== TGGT1_319560 (microneme protein MIC3) in Toxoplasma gondii [S7VSV0] ==

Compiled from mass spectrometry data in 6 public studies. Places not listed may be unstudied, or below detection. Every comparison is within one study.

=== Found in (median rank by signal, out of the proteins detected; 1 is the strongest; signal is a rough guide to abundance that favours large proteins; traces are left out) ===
tachyzoites [rank 140 of 4400 (3 studies, 36 to 300)]
cultured cells [rank 120 of 2600 (1 study)]

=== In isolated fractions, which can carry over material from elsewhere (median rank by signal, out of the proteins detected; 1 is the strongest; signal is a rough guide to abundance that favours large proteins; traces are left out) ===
tachyzoites, ectosomes [rank 65 of 230 (1 study)]

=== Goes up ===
cultured human cells; Toxoplasma gondii infection vs uninfected: quantified only in infected (n=6)